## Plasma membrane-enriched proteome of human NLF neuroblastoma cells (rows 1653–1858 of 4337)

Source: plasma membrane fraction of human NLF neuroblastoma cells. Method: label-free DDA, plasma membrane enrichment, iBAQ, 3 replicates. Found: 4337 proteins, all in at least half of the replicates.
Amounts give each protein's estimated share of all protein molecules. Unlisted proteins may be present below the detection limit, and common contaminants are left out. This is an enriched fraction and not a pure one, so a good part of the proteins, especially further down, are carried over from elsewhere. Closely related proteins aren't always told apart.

1653. Protein tyrosine phosphatase type IVA 1 (PTP4A1) [Q93096]; 47 ppm, usual location: cell membrane and early endosome
1654. Maspardin (SPG21) [Q9NZD8]; 47 ppm, usual location: cytoplasm and cytosol
1655. Actin-related protein 2/3 complex subunit 5 (ARPC5) [O15511]; 47 ppm, usual location: cytoplasm and cytoskeleton
1656. LEM domain-containing protein 2 (LEMD2) [Q8NC56]; 47 ppm, usual location: nucleus and cytoplasm
1657. NADH dehydrogenase [ubiquinone] 1 subunit C2 (NDUFC2/NDUFC2-KCTD14) [O95298]; 47 ppm, usual location: mitochondrion
1658. Lysosomal-associated transmembrane protein 4B (LAPTM4B) [Q86VI4]; 47 ppm, usual location: endomembrane system and late endosome membrane
1659. Large ribosomal subunit protein mL41 (MRPL41) [Q8IXM3]; 46 ppm, usual location: mitochondrion
1660. 72 kDa type IV collagenase (MMP2) [P08253]; 46 ppm, usual location: secreted and extracellular space
1661. Teneurin-3 (TENM3) [Q9P273]; 46 ppm, usual location: cell membrane and cell projection
1662. Disintegrin and metalloproteinase domain-containing protein 9 (ADAM9) [Q13443]; 46 ppm, usual location: cell membrane and secreted
1663. Biliverdin reductase A (BLVRA) [P53004]; 46 ppm, usual location: cytoplasm and cytosol
1664. Low molecular weight phosphotyrosine protein phosphatase (ACP1) [P24666]; 46 ppm, usual location: cytoplasm
1665. Nectin-2 (NECTIN2) [Q92692]; 46 ppm, usual location: cell membrane
1666. Protein LLP homolog (LLPH) [Q9BRT6]; 46 ppm, seen in 2 of 3, usual location: nucleus and nucleolus
1667. Fibronectin type-III domain-containing protein 3A (FNDC3A) [Q9Y2H6]; 46 ppm, usual location: Golgi
1668. Dedicator of cytokinesis protein 7 (DOCK7) [Q96N67]; 45 ppm, usual location: cell projection and axon
1669. Histone H1.3 (H1-3) [P16402]; 45 ppm, usual location: nucleus and chromosome
1670. Regulator of microtubule dynamics protein 3 (RMDN3) [Q96TC7]; 45 ppm, usual location: mitochondrion and cytoplasm
1671. Vesicle transport protein SFT2B (SFT2D2) [O95562]; 45 ppm, usual location: membrane
1672. Nuclear autoantigenic sperm protein (NASP) [P49321]; 45 ppm, usual location: cytoplasm and nucleus
1673. Hyaluronidase-2 (HYAL2) [Q12891]; 45 ppm, usual location: cell membrane
1674. Transmembrane protein 268 (TMEM268) [Q5VZI3]; 45 ppm, usual location: cell membrane
1675. Spermidine synthase (SRM) [P19623]; 45 ppm
1676. EMILIN-1 (EMILIN1) [Q9Y6C2]; 45 ppm, usual location: secreted and extracellular space
1677. PHD finger-like domain-containing protein 5A (PHF5A) [Q7RTV0]; 45 ppm, usual location: nucleus
1678. AH receptor-interacting protein (AIP) [O00170]; 45 ppm, usual location: cytoplasm
1679. Glutathione peroxidase 7 (GPX7) [Q96SL4]; 45 ppm, usual location: secreted
1680. Receptor-type tyrosine-protein phosphatase S (PTPRS) [Q13332]; 45 ppm, usual location: cell membrane and cell projection
1681. Growth factor receptor-bound protein 2 (GRB2) [P62993]; 45 ppm, usual location: nucleus and cytoplasm
1682. Calpain-5 (CAPN5) [O15484]; 45 ppm
1683. Reticulon-3 (RTN3) [O95197]; 45 ppm, usual location: endoplasmic reticulum and Golgi
1684. Protein mono-ADP-ribosyltransferase PARP16 (PARP16) [Q8N5Y8]; 45 ppm, usual location: endoplasmic reticulum
1685. Cell division cycle 5-like protein (CDC5L) [Q99459]; 45 ppm, usual location: nucleus and cytoplasm
1686. BLOC-1-related complex subunit 6 (BORCS6) [Q96GS4]; 45 ppm, usual location: lysosome
1687. Prefoldin subunit 1 (PFDN1) [O60925]; 45 ppm
1688. E3 ubiquitin-protein ligase ZNRF2 (ZNRF2) [Q8NHG8]; 44 ppm, usual location: endosome membrane and lysosome
1689. NADH dehydrogenase [ubiquinone] 1 alpha subcomplex assembly factor 4 (NDUFAF4) [Q9P032]; 44 ppm, usual location: mitochondrion and membrane
1690. Cystatin-C (CST3) [P01034]; 44 ppm, usual location: secreted
1691. General transcription factor II-I (GTF2I) [P78347]; 44 ppm, usual location: cytoplasm and nucleus
1692. Inositol monophosphatase 1 (IMPA1) [P29218]; 44 ppm, usual location: cytoplasm
1693. CKLF-like MARVEL transmembrane domain-containing protein 7 (CMTM7) [Q96FZ5]; 44 ppm, usual location: membrane
1694. Cystathionine beta-synthase (CBS) [P35520]; 44 ppm, usual location: cytoplasm and nucleus
1695. Ras-related protein Rab-7L1 (RAB29) [O14966]; 44 ppm, usual location: cell membrane and cytoplasm
1696. Heme A synthase COX15 (COX15) [Q7KZN9]; 44 ppm, usual location: mitochondrion
1697. Heat shock factor-binding protein 1 (HSBP1) [O75506]; 44 ppm, usual location: nucleus
1698. Chloride channel CLIC-like protein 1 (CLCC1) [Q96S66]; 44 ppm, usual location: endoplasmic reticulum
1699. Plasma membrane calcium-transporting ATPase 4 (ATP2B4) [P23634]; 44 ppm, usual location: cell membrane and cell projection
1700. Peroxidasin homolog (PXDN) [Q92626]; 44 ppm, usual location: secreted and extracellular space
1701. Lysophosphatidic acid receptor 1 (LPAR1) [Q92633]; 44 ppm, usual location: cell surface and cell membrane
1702. GDP-fucose protein O-fucosyltransferase 1 (POFUT1) [Q9H488]; 44 ppm, usual location: endoplasmic reticulum
1703. Heterogeneous nuclear ribonucleoprotein A/B (HNRNPAB) [Q99729]; 44 ppm, usual location: nucleus and cytoplasm
1704. Proton-coupled amino acid transporter 1 (SLC36A1) [Q7Z2H8]; 44 ppm, usual location: cell membrane and apical cell membrane
1705. Ectonucleotide pyrophosphatase/phosphodiesterase family member 1 (ENPP1) [P22413]; 44 ppm, usual location: cell membrane and basolateral cell membrane
1706. Protein YIF1A (YIF1A) [O95070]; 43 ppm, usual location: endoplasmic reticulum and Golgi
1707. Protein YIPF5 (YIPF5) [Q969M3]; 43 ppm, seen in 2 of 3, usual location: endoplasmic reticulum and Golgi
1708. AP-3 complex subunit delta-1 (AP3D1) [O14617]; 43 ppm, usual location: cytoplasm and Golgi
1709. Glycerol-3-phosphate acyltransferase 4 (GPAT4) [Q86UL3]; 43 ppm, usual location: endoplasmic reticulum
1710. Actin-binding protein WASF2 (WASF2) [Q9Y6W5]; 43 ppm, usual location: cytoplasm and cytoskeleton
1711. NADH dehydrogenase [ubiquinone] 1 alpha subcomplex subunit 2 (NDUFA2) [O43678]; 43 ppm, usual location: mitochondrion
1712. Heterogeneous nuclear ribonucleoprotein H3 (HNRNPH3) [P31942]; 43 ppm, usual location: nucleus
1713. Heterogeneous nuclear ribonucleoprotein U-like protein 2 (HNRNPUL2) [Q1KMD3]; 43 ppm, usual location: nucleus
1714. FERM, ARHGEF and pleckstrin domain-containing protein 2 (FARP2) [O94887]; 43 ppm
1715. Ubiquitin-conjugating enzyme E2 K (UBE2K) [P61086]; 43 ppm, usual location: cytoplasm
1716. Armadillo repeat-containing protein 1 (ARMC1) [Q9NVT9]; 43 ppm, usual location: cytoplasm and mitochondrion
1717. G-protein coupled receptor-associated protein LMBRD2 (LMBRD2) [Q68DH5]; 43 ppm, usual location: cell membrane
1718. Plexin-D1 (PLXND1) [Q9Y4D7]; 42 ppm, usual location: cell membrane and cell projection
1719. Sprouty-related, EVH1 domain-containing protein 2 (SPRED2) [Q7Z698]; 42 ppm, usual location: cell membrane and cytoplasmic vesicle
1720. Eukaryotic translation initiation factor 1 (EIF1) [P41567]; 42 ppm, usual location: cytoplasm
1721. Natural resistance-associated macrophage protein 2 (SLC11A2) [P49281]; 42 ppm, usual location: early endosome membrane and apical cell membrane
1722. Cytoplasmic dynein 1 light intermediate chain 2 (DYNC1LI2) [O43237]; 42 ppm, usual location: cytoplasm and cytoskeleton
1723. Copine-1 (CPNE1) [Q99829]; 42 ppm, usual location: nucleus and cytoplasm
1724. Aldo-keto reductase family 1 member C1 (AKR1C1) [Q04828]; 42 ppm, usual location: cytoplasm and cytosol
1725. TBC1 domain family member 20 (TBC1D20) [Q96BZ9]; 42 ppm, usual location: membrane
1726. ER membrane protein complex subunit 8 (EMC8) [O43402]; 42 ppm, usual location: endoplasmic reticulum
1727. Coatomer subunit gamma-2 (COPG2) [Q9UBF2]; 42 ppm, usual location: cytoplasm and cytosol
1728. Torsin-1A-interacting protein 1 (TOR1AIP1) [Q5JTV8]; 42 ppm, usual location: nucleus
1729. Ribulose-phosphate 3-epimerase (RPE) [Q96AT9]; 42 ppm
1730. Splicing factor U2AF 65 kDa subunit (U2AF2) [P26368]; 42 ppm, usual location: nucleus
1731. Retinol dehydrogenase 14 (RDH14) [Q9HBH5]; 42 ppm
1732. Torsin-1A (TOR1A) [O14656]; 42 ppm, usual location: endoplasmic reticulum and nucleus
1733. UPF0606 protein KIAA1549 (KIAA1549) [Q9HCM3]; 41 ppm, usual location: membrane and cell projection
1734. Thioredoxin-like protein 1 (TXNL1) [O43396]; 41 ppm, usual location: cytoplasm and nucleus
1735. Replication protein A 32 kDa subunit (RPA2) [P15927]; 41 ppm, usual location: nucleus and pml body
1736. Vacuolar protein sorting-associated protein 26B (VPS26B) [Q4G0F5]; 41 ppm, usual location: cytoplasm and membrane
1737. Nucleotide sugar transporter SLC35B4 (SLC35B4) [Q969S0]; 41 ppm, usual location: endoplasmic reticulum
1738. Extended synaptotagmin-2 (ESYT2) [A0FGR8]; 41 ppm, usual location: cell membrane and endoplasmic reticulum
1739. Dihydroxyacetone phosphate acyltransferase (GNPAT) [O15228]; 41 ppm, usual location: peroxisome
1740. Trans-Golgi network integral membrane protein 2 (TGOLN2) [O43493]; 41 ppm, usual location: cell membrane and Golgi
1741. CD302 antigen (CD302) [Q8IX05]; 41 ppm, usual location: membrane and cell projection
1742. AP-1 complex subunit sigma-1A (AP1S1) [P61966]; 41 ppm, usual location: Golgi and cytoplasmic vesicle membrane
1743. Ras-related protein Rab-3A (RAB3A) [P20336]; 41 ppm, usual location: cytoplasm and cytosol
1744. Tripeptidyl-peptidase 2 (TPP2) [P29144]; 41 ppm, usual location: cytoplasm and nucleus
1745. Ubiquitin-like protein NEDD8 (NEDD8) [Q15843]; 41 ppm, usual location: nucleus
1746. Transmembrane protein 94 (TMEM94) [Q12767]; 41 ppm, usual location: endoplasmic reticulum
1747. 1-phosphatidylinositol 4,5-bisphosphate phosphodiesterase beta-1 (PLCB1) [Q9NQ66]; 41 ppm, usual location: nucleus and cytoplasm
1748. Volume-regulated anion channel subunit LRRC8C (LRRC8C) [Q8TDW0]; 41 ppm, usual location: cell membrane and endoplasmic reticulum
1749. Transcription factor BTF3 (BTF3) [P20290]; 41 ppm, usual location: cytoplasm and nucleus
1750. DnaJ homolog subfamily C member 10 (DNAJC10) [Q8IXB1]; 41 ppm, usual location: endoplasmic reticulum
1751. Dolichyl-diphosphooligosaccharide--protein glycosyltransferase subunit TUSC3 (TUSC3) [Q13454]; 41 ppm, usual location: endoplasmic reticulum
1752. Putative peptidyl-tRNA hydrolase PTRHD1 (PTRHD1) [Q6GMV3]; 41 ppm
1753. ATP-dependent zinc metalloprotease YME1L1 (YME1L1) [Q96TA2]; 41 ppm, usual location: mitochondrion
1754. Eukaryotic peptide chain release factor subunit 1 (ETF1) [P62495]; 40 ppm, usual location: cytoplasm
1755. Casein kinase II subunit alpha' (CSNK2A2) [P19784]; 40 ppm, usual location: nucleus and cytoplasm
1756. RNA-binding protein FXR1 (FXR1) [P51114]; 40 ppm, usual location: cytoplasm and cytoplasmic ribonucleoprotein granule
1757. Tumor necrosis factor receptor superfamily member 16 (NGFR) [P08138]; 40 ppm, usual location: cell membrane and cytoplasm
1758. Protein PALS1 (PALS1) [Q8N3R9]; 40 ppm, usual location: Golgi and cell membrane
1759. Mitotic checkpoint protein BUB3 (BUB3) [O43684]; 40 ppm, usual location: nucleus and chromosome
1760. Transmembrane protein 108 (TMEM108) [Q6UXF1]; 40 ppm, usual location: membrane and postsynaptic density
1761. Neurogenic locus notch homolog protein 2 (NOTCH2) [Q04721]; 40 ppm, usual location: cell membrane and nucleus
1762. Pyrroline-5-carboxylate reductase 1, mitochondrial (PYCR1) [P32322]; 40 ppm, usual location: mitochondrion
1763. Cationic amino acid transporter 2 (SLC7A2) [P52569]; 40 ppm, usual location: cell membrane
1764. Tomoregulin-1 (TMEFF1) [Q8IYR6]; 40 ppm, usual location: cell membrane
1765. Neprilysin (MME) [P08473]; 40 ppm, usual location: cell membrane
1766. Golgi to ER traffic protein 4 homolog (GET4) [Q7L5D6]; 40 ppm, usual location: cytoplasm and cytosol
1767. DNA-directed RNA polymerases I, II, and III subunit RPABC1 (POLR2E) [P19388]; 40 ppm, usual location: nucleus and nucleolus
1768. Neural cell adhesion molecule 2 (NCAM2) [O15394]; 40 ppm, usual location: cell membrane
1769. CTP synthase 1 (CTPS1) [P17812]; 40 ppm, usual location: cytoplasm and cytosol
1770. Vacuolar protein sorting-associated protein 26A (VPS26A) [O75436]; 40 ppm, usual location: cytoplasm and endosome membrane
1771. Glucose-6-phosphate exchanger SLC37A4 (SLC37A4) [O43826]; 40 ppm, usual location: endoplasmic reticulum
1772. Protein enabled homolog (ENAH) [Q8N8S7]; 40 ppm, usual location: cytoplasm and cytoskeleton
1773. Progestin and adipoQ receptor family member 3 (PAQR3) [Q6TCH7]; 40 ppm, usual location: Golgi
1774. VIP36-like protein (LMAN2L) [Q9H0V9]; 40 ppm, usual location: endoplasmic reticulum and Golgi
1775. Metaxin-1 (MTX1) [Q13505]; 40 ppm, usual location: membrane and mitochondrion
1776. Solute carrier family 49 member 4 (SLC49A4) [Q96SL1]; 40 ppm, usual location: lysosome
1777. TLC domain-containing protein 4 (TLCD4) [Q96MV1]; 40 ppm, usual location: membrane
1778. Electroneutral sodium bicarbonate exchanger 1 (SLC4A8) [Q2Y0W8]; 39 ppm, usual location: apical cell membrane and basolateral cell membrane
1779. RNA cytosine C(5)-methyltransferase NSUN2 (NSUN2) [Q08J23]; 39 ppm, usual location: nucleus and nucleolus
1780. Cell surface glycoprotein MUC18 (MCAM) [P43121]; 39 ppm, usual location: membrane
1781. High mobility group protein HMG-I/HMG-Y (HMGA1) [P17096]; 39 ppm, seen in 2 of 3, usual location: nucleus and chromosome
1782. Volume-regulated anion channel subunit LRRC8B (LRRC8B) [Q6P9F7]; 39 ppm, usual location: cell membrane and endoplasmic reticulum
1783. Vesicle-trafficking protein SEC22a (SEC22A) [Q96IW7]; 39 ppm, usual location: endoplasmic reticulum
1784. 26S proteasome non-ATPase regulatory subunit 8 (PSMD8) [P48556]; 39 ppm
1785. Replication factor C subunit 4 (RFC4) [P35249]; 39 ppm, usual location: nucleus
1786. Ras GTPase-activating protein 4 (RASA4/RASA4B) [O43374]; 39 ppm, usual location: cytoplasm and cytosol
1787. Peptidyl-prolyl cis-trans isomerase NIMA-interacting 1 (PIN1) [Q13526]; 38 ppm, usual location: nucleus and cytoplasm
1788. Puromycin-sensitive aminopeptidase (NPEPPS) [P55786]; 38 ppm, usual location: cytoplasm and cytosol
1789. 26S proteasome non-ATPase regulatory subunit 4 (PSMD4) [P55036]; 38 ppm
1790. COMM domain-containing protein 9 (COMMD9) [Q9P000]; 38 ppm, usual location: nucleus and cytoplasmic vesicle
1791. N-acetylgalactosaminyltransferase 7 (GALNT7) [Q86SF2]; 38 ppm, usual location: Golgi
1792. Isocitrate dehydrogenase [NADP], mitochondrial (IDH2) [P48735]; 38 ppm, usual location: mitochondrion
1793. LHFPL tetraspan subfamily member 2 protein (LHFPL2) [Q6ZUX7]; 38 ppm, usual location: membrane
1794. Biogenesis of lysosome-related organelles complex 1 subunit 2 (BLOC1S2) [Q6QNY1]; 38 ppm, usual location: cytoplasm and cytoskeleton
1795. Band 4.1-like protein 3 (EPB41L3) [Q9Y2J2]; 38 ppm, usual location: cytoplasm and cytoskeleton
1796. Serum paraoxonase/arylesterase 2 (PON2) [Q15165]; 38 ppm, usual location: membrane
1797. ATP-dependent translocase ABCB1 (ABCB1) [P08183]; 38 ppm, usual location: cell membrane and apical cell membrane
1798. Transmembrane protein 168 (TMEM168) [Q9H0V1]; 38 ppm, usual location: nucleus
1799. Transgelin-3 (TAGLN3) [Q9UI15]; 38 ppm
1800. Palmitoyltransferase ZDHHC3 (ZDHHC3) [Q9NYG2]; 38 ppm, usual location: Golgi
1801. Novel acetylcholine receptor chaperone (TMEM35A) [Q53FP2]; 38 ppm, usual location: peroxisome and cytoplasmic vesicle
1802. Collectin-12 (COLEC12) [Q5KU26]; 38 ppm, seen in 2 of 3, usual location: membrane
1803. Retinoid-inducible serine carboxypeptidase (SCPEP1) [Q9HB40]; 38 ppm, usual location: secreted
1804. Heterogeneous nuclear ribonucleoprotein F (HNRNPF) [P52597]; 38 ppm, usual location: nucleus and nucleoplasm
1805. Exostosin-like 3 (EXTL3) [O43909]; 38 ppm, usual location: endoplasmic reticulum and Golgi
1806. Translocating chain-associated membrane protein 1 (TRAM1) [Q15629]; 38 ppm, usual location: endoplasmic reticulum
1807. Filamin-B (FLNB) [O75369]; 38 ppm, usual location: cytoplasm and cell cortex
1808. Thioredoxin-interacting protein (TXNIP) [Q9H3M7]; 37 ppm, usual location: cytoplasm and nucleus
1809. Laminin subunit beta-1 (LAMB1) [P07942]; 37 ppm, usual location: secreted and extracellular space
1810. Ribonucleoprotein PTB-binding 1 (RAVER1) [Q8IY67]; 37 ppm, usual location: nucleus and cytoplasm
1811. Cytochrome c oxidase subunit 1 (MT-CO1) [P00395]; 37 ppm, usual location: mitochondrion
1812. ATP-dependent RNA helicase DDX18 (DDX18) [Q9NVP1]; 37 ppm, usual location: nucleus and nucleolus
1813. Sushi domain-containing protein 5 (SUSD5) [O60279]; 37 ppm, usual location: membrane
1814. Vang-like protein 2 (VANGL2) [Q9ULK5]; 37 ppm, usual location: cell membrane
1815. Ubiquitin-like protein 4A (UBL4A) [P11441]; 37 ppm, usual location: cytoplasm and cytosol
1816. Cytoskeleton-associated protein 5 (CKAP5) [Q14008]; 37 ppm, usual location: cytoplasm and cytoskeleton
1817. Nucleolar protein 16 (NOP16) [Q9Y3C1]; 37 ppm, usual location: nucleus and nucleolus
1818. Enoyl-CoA delta isomerase 2 (ECI2) [O75521]; 37 ppm, usual location: mitochondrion and peroxisome
1819. Cartilage-associated protein (CRTAP) [O75718]; 37 ppm, usual location: secreted and extracellular space
1820. Malignant T-cell-amplified sequence 1 (MCTS1) [Q9ULC4]; 37 ppm, usual location: cytoplasm
1821. Receptor-type tyrosine-protein phosphatase gamma (PTPRG) [P23470]; 37 ppm, usual location: membrane
1822. Heme oxygenase 1 (HMOX1) [P09601]; 37 ppm, usual location: endoplasmic reticulum
1823. Leucine-rich repeat-containing protein 47 (LRRC47) [Q8N1G4]; 37 ppm
1824. Mannosyl-oligosaccharide 1,2-alpha-mannosidase IB (MAN1A2) [O60476]; 37 ppm, usual location: Golgi
1825. DnaJ homolog subfamily A member 2 (DNAJA2) [O60884]; 37 ppm, usual location: membrane
1826. Gamma-glutamylcyclotransferase (GGCT) [O75223]; 36 ppm
1827. DnaJ homolog subfamily B member 1 (DNAJB1) [P25685]; 36 ppm, usual location: cytoplasm and nucleus
1828. Coatomer subunit delta (ARCN1) [P48444]; 36 ppm, usual location: cytoplasm and Golgi
1829. Guided entry of tail-anchored proteins factor CAMLG (CAMLG) [P49069]; 36 ppm, usual location: endoplasmic reticulum
1830. Histone deacetylase 2 (HDAC2) [Q92769]; 36 ppm, usual location: nucleus and cytoplasm
1831. Interferon-inducible double-stranded RNA-dependent protein kinase activator A (PRKRA) [O75569]; 36 ppm, usual location: cytoplasm and perinuclear region
1832. Large ribosomal subunit protein mL44 (MRPL44) [Q9H9J2]; 36 ppm, usual location: mitochondrion
1833. U6 snRNA-associated Sm-like protein LSm7 (LSM7) [Q9UK45]; 36 ppm, usual location: nucleus
1834. Bcl-2 homologous antagonist/killer (BAK1) [Q16611]; 36 ppm, usual location: mitochondrion
1835. Protein MANBAL (MANBAL) [Q9NQG1]; 36 ppm, usual location: membrane
1836. Transmembrane 7 superfamily member 3 (TM7SF3) [Q9NS93]; 36 ppm, usual location: cell membrane
1837. Protein YIPF6 (YIPF6) [Q96EC8]; 36 ppm, usual location: Golgi
1838. Intraflagellar transport protein 25 homolog (IFT25) [Q9Y547]; 36 ppm, usual location: cell projection and cilium
1839. Dynactin subunit 1 (DCTN1) [Q14203]; 36 ppm, usual location: cytoplasm and cytoskeleton
1840. Dystroglycan 1 (DAG1) [Q14118]; 36 ppm, usual location: secreted and extracellular space
1841. N-alpha-acetyltransferase 10 (NAA10) [P41227]; 36 ppm, usual location: cytoplasm and nucleus
1842. Thioredoxin domain-containing protein 15 (TXNDC15) [Q96J42]; 36 ppm, usual location: cell projection and cilium membrane
1843. RING finger and SPRY domain-containing protein 1 (RSPRY1) [Q96DX4]; 36 ppm, usual location: secreted
1844. Dol-P-Man:Man(7)GlcNAc(2)-PP-Dol alpha-1,6-mannosyltransferase (ALG12) [Q9BV10]; 36 ppm, usual location: endoplasmic reticulum
1845. Ran GTPase-activating protein 1 (RANGAP1) [P46060]; 36 ppm, usual location: cytoplasm and nucleus
1846. C1GALT1-specific chaperone 1 (C1GALT1C1) [Q96EU7]; 35 ppm, usual location: membrane
1847. Phosphatidylinositol 4-kinase alpha (PI4KA) [P42356]; 35 ppm, usual location: cytoplasm and cell membrane
1848. Palmitoyltransferase ZDHHC18 (ZDHHC18) [Q9NUE0]; 35 ppm, usual location: Golgi
1849. Cysteine--tRNA ligase, cytoplasmic (CARS1) [P49589]; 35 ppm, usual location: cytoplasm
1850. MTOR-associated protein MEAK7 (MEAK7) [Q6P9B6]; 35 ppm, usual location: membrane and cytoplasm
1851. Long-chain-fatty-acid--CoA ligase 4 (ACSL4) [O60488]; 35 ppm, usual location: mitochondrion and peroxisome
1852. Survival of motor neuron-related-splicing factor 30 (SMNDC1) [O75940]; 35 ppm, usual location: nucleus and cajal body
1853. RNA-binding protein 39 (RBM39) [Q14498]; 35 ppm, usual location: nucleus
1854. ATP-binding cassette sub-family F member 2 (ABCF2) [Q9UG63]; 35 ppm
1855. Protein TFG (TFG) [Q92734]; 35 ppm, usual location: endoplasmic reticulum
1856. Exocyst complex component 4 (EXOC4) [Q96A65]; 35 ppm, usual location: midbody and midbody ring
1857. NADH-cytochrome b5 reductase 1 (CYB5R1) [Q9UHQ9]; 35 ppm, usual location: membrane
1858. Large ribosomal subunit protein uL13m (MRPL13) [Q9BYD1]; 35 ppm, usual location: mitochondrion